Title: Homo sapiens GAPVD1 (GTPase-activating protein and VPS9 domain-containing protein 1) (entries 1 to 290 of 870)

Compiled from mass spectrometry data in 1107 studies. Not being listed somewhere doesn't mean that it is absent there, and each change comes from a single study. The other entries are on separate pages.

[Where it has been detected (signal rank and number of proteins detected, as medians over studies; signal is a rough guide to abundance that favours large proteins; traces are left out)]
MCF7 and T47D cells [#300 of 7400 (1 study)]
brain organoids (Homo sapiens with Oropouche virus) [#320 of 5200 (1 study)]
SNU-C5 cells (Homo sapiens with Escherichia coli) [#420 of 9100 (1 study)]
trophectoderm-like cells [#440 of 8600 (1 study)]
SNU-C5 cells [#420 of 8000 (1 study)]
testis [#370 of 5700 (1 study)]
blood [#250 of 2000 (2 studies, 130 to 370)]
cervical squamous cell carcinoma cells [#460 of 6300 (1 study)]
osteosarcoma cells [#520 of 7100 (1 study)]
OCI-Ly1 cells [#550 of 7900 (1 study)]
NALM-6 cells [#560 of 8100 (1 study)]
giant cell tumor of bone cells [#560 of 7000 (1 study)]
SK-MEL-28 cells [#700 of 11000 (1 study)]
ovarian clear cell carcinoma cells [#570 of 6100 (1 study)]
LM2 cells [#670 of 7400 (1 study)]
reticulocytes [#270 of 1200 (1 study)]
pleura [#610 of 5500 (1 study)]
TEX cells [#690 of 6800 (1 study)]
naive pluripotent stem cells [#550 of 4300 (1 study)]
LS180 cells [#890 of 11000 (1 study)]
GSC456 glioblastoma stem cells [#720 of 7000 (1 study)]
MDA-MB-231-LM2 cells [#650 of 5600 (1 study)]
bone marrow reticulocytes [#360 of 1700 (1 study)]
1321N1 cells [#930 of 11000 (1 study)]
red blood cells [#260 of 800 (4 studies, 230 to 340)]
placenta barrier model [#790 of 7000 (1 study)]
osteoblasts [#800 of 7100 (1 study)]
H460 cells [#780 of 6500 (1 study)]
NCI-H1568 cells [#820 of 7200 (1 study)]
SaOS-2 cells [#820 of 7000 (1 study)]
OECM-1 cells [#810 of 6700 (1 study)]
RKO cells [#730 of 5200 (9 studies, middle half 630 to 950)]
LX-2 cells [#860 of 7300 (2 studies, 720 to 990)]
RC-K8 cells [#900 of 7800 (1 study)]
1BR3-hTERT cells [#880 of 7400 (1 study)]
MUTZ-3 cells [#670 of 4200 (1 study)]
PSN1 cells [#1000 of 8900 (1 study)]
colon cancer cells [#840 of 6100 (1 study)]
LM3 cells [#810 of 5300 (1 study)]
melanoma [#960 of 7300 (3 studies, 930 to 3300)]
kidney tubular epithelial cells [#1100 of 9200 (1 study)]
MDA-MB-468 cells [#900 of 6200 (4 studies, 740 to 1200)]
KBM-7 cells [#1000 of 7500 (1 study)]
MEL202 R625G-DEG cells [#1000 of 7900 (1 study)]
A549 cells (Homo sapiens with Simian adenovirus Y25 with Severe acute respiratory syndrome coronavirus 2) [#940 of 6400 (1 study)]
U-87 MG cells [#1000 of 7400 (3 studies, 820 to 1100)]
NB1 cells [#1100 of 8300 (2 studies, 450 to 1700)]
HPAF-II cells [#840 of 4900 (1 study)]
Panc 10.05 cells [#880 of 5500 (1 study)]
SCC13 cells [#790 of 4400 (1 study)]
NCI-H660 cells [#1200 of 9500 (1 study)]
mesangial cells [#1000 of 6800 (1 study)]
CHP-212 cells [#550 of 1900 (1 study)]
MNT-1 cells [#960 of 5800 (2 studies, 730 to 1200)]
LS1034 cells [#1100 of 7900 (1 study)]
iPSC-derived neuronal cells [#1100 of 7600 (1 study)]
NIH:OVCAR-3 cells [#900 of 4900 (1 study)]
HCCLM3 cells [#980 of 5800 (1 study)]
Flp-In T-REx 293 cells [#1200 of 8300 (1 study)]
cultured breast cell line [#1100 of 6900 (1 study)]
SKM-1 cells [#1000 of 6000 (1 study)]
UPMM2 cells [#730 of 3000 (1 study)]
iPSC-derived retinal pigment epithelium [#1200 of 7600 (1 study)]
K562 cells [#1000 of 5900 (24 studies, middle half 660 to 1200)]
D283 Med cells [#1300 of 9600 (1 study)]
MRC-5 cells (Homo sapiens with Simian adenovirus Y25 with Severe acute respiratory syndrome coronavirus 2) [#1000 of 5900 (1 study)]
HPNE cells [#950 of 4900 (1 study)]
intervertebral disc [#500 of 1400 (1 study)]
urothelial cells (Homo sapiens with BK polyomavirus) [#1200 of 7500 (1 study)]
GP2d cells [#1100 of 6200 (1 study)]
vertebra bone marrow [#1000 of 5400 (1 study)]
SW480 and SW620 cells [#820 of 3700 (1 study)]
fibroblasts (Homo sapiens with Murine respirovirus) [#1200 of 7300 (1 study)]
QBI-293 cells [#1100 of 7000 (1 study)]
colorectal cancer organoids [#1100 of 6200 (3 studies, 1100 to 2700)]
midbrain organoids [#900 of 4400 (2 studies, 630 to 1200)]
ML-2 cells [#1000 of 5800 (1 study)]
THP-1 macrophages (Homo sapiens with Vaccinia virus) [#1200 of 7200 (1 study)]
urothelial cells [#1200 of 7500 (1 study)]
iPSC-derived neural cells [#1300 of 8300 (1 study)]
BT-549 cells [#1100 of 5900 (4 studies, 290 to 1400)]
hepatic progenitor cells [#820 of 3400 (1 study)]
OCI-AML5 cells [#1100 of 5900 (1 study)]
bronchoalveolar lavage fluid [#970 of 4600 (1 study)]
hCMEC/D3 cells [#1100 of 5500 (2 studies, 730 to 1400)]
UT-7 cells [#1100 of 5900 (1 study)]
MRC-5 cells [#1100 of 5900 (1 study)]
perirhinal cortex [#1000 of 4900 (1 study)]
glioma stem cells [#1200 of 7000 (3 studies, 920 to 5300)]
JeKo-1 cells [#1100 of 5500 (1 study)]
entorhinal cortex [#1000 of 4800 (1 study)]
JJN-3 cells [#1300 of 8400 (1 study)]
blood platelets [#830 of 3200 (3 studies, 760 to 1300)]
BT-20 cells [#1300 of 8100 (1 study)]
SET-2 cells [#1100 of 5900 (1 study)]
OKF6/TERT1 cells [#950 of 4100 (1 study)]
synovial membrane [#1200 of 7000 (1 study)]
liver sinusoidal endothelial cells [#1200 of 6800 (1 study)]
Capan-2 cells [#1000 of 4900 (1 study)]
H441 cells [#1300 of 7700 (2 studies, 1100 to 1500)]
A673 cells [#1200 of 5900 (2 studies, 940 to 1400)]
soleus muscle [#1100 of 5800 (1 study)]
SiHa cells (Homo sapiens with Human papillomavirus type 16) [#950 of 3900 (1 study)]
A375 cells [#1200 of 6000 (13 studies, middle half 1000 to 1600)]
MM6 cells [#1200 of 5900 (1 study)]
Ewing sarcoma xenograft tumors (Homo sapiens with Mus musculus) [#1200 of 5600 (1 study)]
KM12L4a cells [#1200 of 5600 (1 study)]
K029A cells [#1300 of 6600 (1 study)]
SCC61 cells [#900 of 3300 (1 study)]
lentoid bodies [#1500 of 8700 (1 study)]
A2780 cells [#1300 of 7300 (3 studies, 880 to 1400)]
Huh7 cells (Homo sapiens with SARS coronavirus) [#1300 of 6500 (1 study)]
Mono-Mac-6 cells [#1200 of 6000 (1 study)]
UPMM3 cells [#900 of 3200 (1 study)]
EOL-1 cells [#1200 of 5900 (1 study)]
NCI-H1975 cells [#1200 of 5500 (2 studies)]
92-1 cells [#860 of 2900 (1 study)]
MFM223 and MDA-MB-231 cells [#1300 of 6900 (1 study)]
HaCaT cells (Homo sapiens with Human alphaherpesvirus 1) [#1200 of 5800 (1 study)]
MD55A3 cells [#1400 of 7700 (1 study)]
SK-MEL-147 cells [#1400 of 8000 (1 study)]
cultured cancer cells [#1500 of 8300 (1 study)]
T-ALL cells [#1400 of 7500 (1 study)]
SQ20B cells [#910 of 3200 (1 study)]
pancreatic cancer cells [#1300 of 6300 (3 studies, 430 to 1900)]
glioblastoma stem cells [#940 of 3400 (1 study)]
PLB-985 cells [#1200 of 5900 (1 study)]
DU145 cells [#1300 of 6200 (2 studies, 1200 to 1400)]
cancer cell lines [#1400 of 6900 (2 studies, 1100 to 1600)]
HEK293A cells [#1100 of 4400 (1 study)]
Flp-In 293 cells [#1400 of 7700 (1 study)]
OV81.2 cells [#1400 of 7200 (1 study)]
SNU-423 cells [#1300 of 6600 (1 study)]
DAOY cells [#1300 of 5900 (2 studies)]
HaCaT cells [#1200 of 5800 (5 studies, 980 to 1800)]
293T cells (Homo sapiens with Severe acute respiratory syndrome coronavirus 2) [#1400 of 7600 (1 study)]
PNT1A cells [#1200 of 5300 (1 study)]
skull bone marrow [#1100 of 4300 (1 study)]
KURAMOCHI cells [#1200 of 5100 (1 study)]
HEK293 cells [#1300 of 5900 (49 studies, middle half 890 to 1600)]
SW480 cells [#1400 of 6700 (8 studies, middle half 1000 to 1900)]
CA1 region of hippocampus [#1200 of 5300 (1 study)]
VCaP cells [#1300 of 6300 (2 studies, 1100 to 1600)]
SEM cells [#1500 of 8100 (1 study)]
tumor pericytes [#1300 of 5600 (1 study)]
HAP1 cells [#1400 of 7100 (11 studies, middle half 1200 to 1600)]
pelvis bone marrow [#1300 of 5500 (1 study)]
WM239A cells [#1400 of 7200 (1 study)]
A-498 cells [#1200 of 5300 (2 studies, 1100 to 1400)]
A549-hACE2 cells (Homo sapiens with Severe acute respiratory syndrome coronavirus 2) [#1400 of 6700 (1 study)]
HEK293T cells [#1300 of 5500 (42 studies, middle half 840 to 1600)]
OVCAR-8 cells [#1400 of 6300 (2 studies, 800 to 1900)]
RS4;11 cells [#1300 of 5800 (1 study)]
mammary epithelial and breast cancer cell lines [#1100 of 4300 (1 study)]
293T cells [#1300 of 5400 (2 studies, 1100 to 1500)]
H1299 cells [#1500 of 7300 (3 studies, 1000 to 3500)]
medulloblastoma tumor [#1600 of 8300 (1 study)]
SW1990 cells [#1400 of 7000 (1 study)]
BLM cells [#1500 of 7700 (1 study)]
MCF7-TR cells [#620 of 1300 (1 study)]
HepAD38 cells [#1200 of 4400 (1 study)]
urothelial tumoroids [#1100 of 3800 (1 study)]
GAMG cells [#1500 of 7000 (2 studies, 1400 to 1600)]
BT-474 cells [#1300 of 5800 (4 studies, 720 to 1800)]
VL-17A cells [#1400 of 6100 (1 study)]
C-28/I2 cells [#1100 of 3800 (1 study)]
MOLT-4 cells [#1300 of 5600 (2 studies, 1200 to 1500)]
KG-1 cells [#1400 of 6000 (1 study)]
hTERT RPE-1 cells [#1500 of 7100 (3 studies, 830 to 2100)]
IGROV1 cells [#1300 of 5200 (1 study)]
A549-hACE2 cells [#1500 of 6700 (1 study)]
HCT116 cells [#1300 of 5300 (33 studies, middle half 1100 to 1500)]
ES-2 cells [#1200 of 4800 (1 study)]
HBEC3-KT cells [#1200 of 4600 (1 study)]
embryonic stem cells [#1500 of 7200 (5 studies, 1000 to 2900)]
SK-MEL-2 cells [#1500 of 6600 (1 study)]
bronchial epithelial cells (Homo sapiens with Severe acute respiratory syndrome coronavirus 2) [#1300 of 5400 (1 study)]
NCI-H929 cells [#1700 of 8500 (1 study)]
MIA PaCa-2 cells [#1300 of 5200 (11 studies, middle half 1000 to 1700)]
HEL92.1.7 cells [#1400 of 5800 (1 study)]
HL-60 cells [#1200 of 4600 (6 studies, 410 to 1900)]
HK-2 cells (Homo sapiens with Severe acute respiratory syndrome coronavirus 2) [#1200 of 4300 (1 study)]
bronchial epithelial cells (Homo sapiens with Severe acute respiratory syndrome-related coronavirus) [#1300 of 5400 (1 study)]
DKFZ-BT66 cells [#1400 of 5700 (1 study)]
iPSC-derived microglia [#1500 of 6500 (3 studies, 590 to 2100)]
hepatocyte-like cells [#1000 of 3300 (1 study)]
THP-1 cells (Homo sapiens with Semliki Forest virus) [#1300 of 4900 (1 study)]
iPSC-derived astrocytes (Homo sapiens with JC polyomavirus) [#1600 of 7600 (1 study)]
trophoblast stem cells [#1300 of 5200 (2 studies, 780 to 1800)]
Kasumi-1 cells [#1200 of 4500 (3 studies, 1000 to 1300)]
MV4-11 cells [#1500 of 6300 (6 studies, 1100 to 1900)]
THP-1 macrophages [#1400 of 5500 (7 studies, 1000 to 2400)]
kidney tubulointerstitium [#1500 of 6800 (1 study)]
Merkel cell carcinoma xenograft tumor (Homo sapiens with Mus musculus) [#1900 of 11000 (1 study)]
BJ-5ta cells [#1500 of 6400 (1 study)]
UMRC-2 cells [#920 of 2400 (1 study)]
EA.hy926 cells [#1700 of 7900 (2 studies, 1400 to 2000)]
platelets [#1100 of 3500 (5 studies, 460 to 1400)]
fibroblasts (Homo sapiens with human cytomegalovirus) [#1500 of 6600 (1 study)]
OCI-AML2 cells [#1400 of 5200 (2 studies, 1300 to 1500)]
SK-N-BE(2) cells [#1500 of 6600 (2 studies)]
H4 neuroglioma cells [#1100 of 3500 (1 study)]
low-grade serous ovarian cancer cells [#1100 of 3400 (1 study)]
DKFZ-BT40 cells [#1400 of 5600 (1 study)]
dermal microvascular endothelial cells [#1600 of 6700 (2 studies, 1200 to 2000)]
SUM159PT cells [#1400 of 5600 (5 studies, 710 to 2200)]
SK-N-BE(2) cells (Homo sapiens with Human alphaherpesvirus 3) [#1400 of 5600 (1 study)]
MCF-7 cells [#1300 of 4600 (31 studies, middle half 1000 to 1700)]
MDA-MB-231 cells [#1300 of 4900 (31 studies, middle half 1100 to 1800)]
peripheral blood mononuclear cells [#1500 of 5900 (5 studies, 660 to 3500)]
T-REx-293 cells [#1600 of 7100 (2 studies, 1000 to 2300)]
CD34+ hematopoietic stem/progenitor cells [#1600 of 7000 (1 study)]
Ewing sarcoma cells [#1700 of 7300 (1 study)]
BE(2)-C cells [#1400 of 5400 (2 studies, 930 to 1900)]
HMy2.C1R cells [#1700 of 7700 (1 study)]
T47D cells [#1300 of 4300 (8 studies, middle half 1000 to 1600)]
A1847 cells [#1300 of 4400 (1 study)]
A375R cells [#1500 of 5600 (1 study)]
sperm [#1400 of 5000 (5 studies, 1100 to 3200)]
RERF-LC-KJ cells [#1100 of 3300 (1 study)]
U1 cells (Homo sapiens with Human immunodeficiency virus 1) [#1600 of 6400 (1 study)]
endothelial cells [#1300 of 4300 (1 study)]
induced neurons [#1500 of 5900 (5 studies, 920 to 1800)]
Jurkat cells [#1600 of 6500 (15 studies, middle half 1400 to 1600)]
HT-29 cells [#1700 of 7500 (5 studies, 1400 to 2300)]
intestinal organoid monolayers (Homo sapiens with microbial community) [#1600 of 6300 (1 study)]
nasal epithelium ALI culture [#1300 of 4300 (1 study)]
aortic smooth muscle cells [#1400 of 5300 (1 study)]
SIG-M5 cells [#1500 of 5800 (1 study)]
cortical organoids [#1400 of 4900 (3 studies, 980 to 1400)]
macrophages [#1200 of 3600 (2 studies, 1100 to 1300)]
UPMD2 cells [#1100 of 3200 (1 study)]
lymphoma cell lines [#1900 of 9100 (1 study)]
iPSC-derived cortical neurons [#1500 of 5500 (2 studies, 790 to 2200)]
iPSC-derived cardioids [#1400 of 4600 (1 study)]
Huh7 cells [#1800 of 7400 (9 studies, middle half 1600 to 2700)]
OCI-AML3 cells [#1400 of 4300 (3 studies, 1200 to 2300)]
AC16 cells (Homo sapiens with Severe acute respiratory syndrome coronavirus 2) [#1400 of 4400 (1 study)]
Huh7 cells (Homo sapiens with MERS coronavirus) [#1700 of 6900 (1 study)]
KG-1a cells [#1600 of 6000 (1 study)]
RD cells [#1800 of 7700 (2 studies, 1500 to 2100)]
KM12SM cells [#1700 of 6700 (1 study)]
NCH82 cells [#1000 of 2600 (1 study)]
A431/CCKBR cells [#1200 of 3500 (1 study)]
pancreatic neuroendocrine neoplasm [#1700 of 7000 (1 study)]
nasal epithelium ALI culture (Homo sapiens with Severe acute respiratory syndrome coronavirus 2) [#1400 of 4300 (1 study)]
AsPC-1 cells [#1500 of 5300 (2 studies, 1400 to 1700)]
U251 cells [#1500 of 5400 (3 studies, 1300 to 1500)]
Caco-2 cells [#1500 of 5200 (5 studies, 970 to 2400)]
stem cell-derived cerebral organoids [#1600 of 5600 (1 study)]
OVSAHO cells [#1500 of 5000 (1 study)]
HFFF-TERT fibroblasts (Homo sapiens with Human betaherpesvirus 5) [#1800 of 7000 (2 studies, 1600 to 1900)]
A549 cells (Homo sapiens with Influenza B virus) [#1500 of 5300 (1 study)]
Caco-2 cells (Homo sapiens with Severe acute respiratory syndrome coronavirus 2) [#1500 of 5100 (4 studies, 900 to 2400)]
MOLM-13 cells [#1500 of 4800 (4 studies, 1200 to 2000)]
cholangiocytes [#1800 of 7500 (1 study)]
organotypic epidermis [#1700 of 6700 (1 study)]
Panc-1 cells [#1700 of 6600 (5 studies, 850 to 2900)]
iPSC-derived endothelial cells [#1800 of 6700 (1 study)]
RPMI-8226 cells [#1700 of 6200 (2 studies, 1600 to 1800)]
lung adenocarcinoma cells [#1800 of 7100 (2 studies, 1700 to 1900)]
cancer-associated fibroblasts [#1800 of 6700 (2 studies, 1300 to 2200)]
ARPE-19 cells [#1800 of 6600 (2 studies, 1500 to 2000)]
MEG-01 cells [#1900 of 7300 (2 studies, 1700 to 2000)]
monocytes [#1400 of 3900 (1 study)]
iPSC-derived neurons [#1800 of 6800 (6 studies, 1200 to 3500)]
NB4 cells [#1500 of 4900 (2 studies, 1500 to 1600)]
glioblastoma cells [#1800 of 6800 (4 studies, 900 to 2100)]
HEK293 Flp-In cells [#2000 of 8400 (1 study)]
hepatic stellate cells [#1800 of 6400 (1 study)]
SK-BR-3 cells [#1600 of 5600 (3 studies, 810 to 2200)]
Huh7 cells (Homo sapiens with Severe acute respiratory syndrome coronavirus 2) [#1700 of 5900 (2 studies, 1600 to 1700)]
HUVEC [#1800 of 6500 (5 studies, 1600 to 2200)]
hippocampal graft (Homo sapiens with Mus musculus) [#1900 of 7600 (1 study)]
A549-ACE2 cells (Homo sapiens with Severe acute respiratory syndrome coronavirus 2) [#1700 of 5700 (3 studies, 1100 to 2800)]
prostate cancer organoids [#1900 of 7100 (1 study)]
brainstem [#1400 of 4000 (1 study)]
pelvis [#1600 of 5400 (1 study)]
PL-21 cells [#1700 of 5700 (1 study)]
tear fluid [#1200 of 3000 (3 studies, 810 to 1400)]
Expi293F cells [#1300 of 3400 (1 study)]
COR-L24 cells [#2100 of 8500 (1 study)]
HFFF2 cells [#1800 of 6700 (1 study)]
infected red blood cells (Plasmodium falciparum with Homo sapiens) [#980 of 1900 (1 study)]
bone marrow mesenchymal stem cells [#1700 of 5500 (2 studies, 610 to 2700)]
T24 cells [#1700 of 5700 (3 studies, 470 to 1900)]
N/TERT keratinocytes [#1500 of 4700 (1 study)]
THP-1 cells [#1600 of 4800 (17 studies, middle half 1300 to 2100)]
MO3.13 cells [#1200 of 2600 (2 studies, 170 to 2100)]
U937 cells [#1700 of 5400 (6 studies, 710 to 1800)]